Human cerebrospinal fluid metabolites before and after a 90-minute endurance run

Healthy young adult volunteers ate a banana and then ran outdoors for 90 minutes at a monitored, sustained effort. Cerebrospinal fluid was collected at rest before the run and again 60 minutes after it. The metabolites were measured with a targeted HILIC LC-MS/MS panel.

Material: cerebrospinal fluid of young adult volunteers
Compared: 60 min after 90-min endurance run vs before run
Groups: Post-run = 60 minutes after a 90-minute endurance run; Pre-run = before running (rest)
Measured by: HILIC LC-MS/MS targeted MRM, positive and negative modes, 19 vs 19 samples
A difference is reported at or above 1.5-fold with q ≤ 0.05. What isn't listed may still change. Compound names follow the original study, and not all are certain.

Of 275 compounds tested, 10 were higher and none lower in “Post-run” than in “Pre-run”.

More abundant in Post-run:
name	factor	replicates_agreeing
Dopamine	2.3×	19/19
Hypoxanthine	2.2×	19/19
Carbamoylaspartic acid	2.1×	18/19
N-Acetylaspartylglutamic acid	2×	19/19
Aldosterone	1.9×	16/19
N-Acetylglutamic acid	1.7×	19/19
1-Methyladenosine	1.6×	19/19
N-Acetylaspartic acid	1.6×	18/19
GABA	1.6×	18/19
4-Hydroxyphenyllactic acid	1.5×	19/19

The metabolites that rose after running include the neurotransmitters dopamine and GABA, and the neuronal markers N-acetylaspartate and N-acetylaspartylglutamate. They also include hypoxanthine, a purine breakdown product known to increase after strenuous exercise, and aldosterone, consistent with renin–angiotensin activation during prolonged running. Participants had eaten before the run, and the post-run sample was taken about two and a half hours later in the day than the baseline, so some of the change could reflect the meal or time of day and not only the exercise.